## Chaetomium thermophilum 60S ribosomal protein L2-like protein (CTHT_0023090)

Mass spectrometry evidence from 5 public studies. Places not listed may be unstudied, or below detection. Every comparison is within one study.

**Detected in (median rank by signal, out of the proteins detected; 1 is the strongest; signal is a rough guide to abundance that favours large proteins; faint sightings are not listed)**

  cultured cells	#110 of 5000 (1 study)
  mycelium	#420 of 3700 (1 study)

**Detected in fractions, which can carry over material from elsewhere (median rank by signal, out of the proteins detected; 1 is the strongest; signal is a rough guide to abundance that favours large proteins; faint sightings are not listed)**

  cultured cells, high-molecular-weight SEC fractions	#67 of 3000 (1 study)

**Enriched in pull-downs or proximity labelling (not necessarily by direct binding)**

  Naa15 pull-down vs untagged wild-type control, in IgG-Sepharose TAP pull-outs from mycelium of Chaetomium thermophilum: 5.5x (n=3)
  SND3-TwinStrep/CCDC47-FLAG pull-down vs wild-type control pull-down, in anti-FLAG pull-downs from Chaetomium thermophilum membranes: 5.7x (n=4)
  SND3-TwinStrep/CCDC47-FLAG pull-down vs wild-type control pull-down, both in the ribosome-pellet fraction, in ribosome-pellet fraction of anti-FLAG pull-downs from Chaetomium thermophilum membranes: 5.4x (n=4)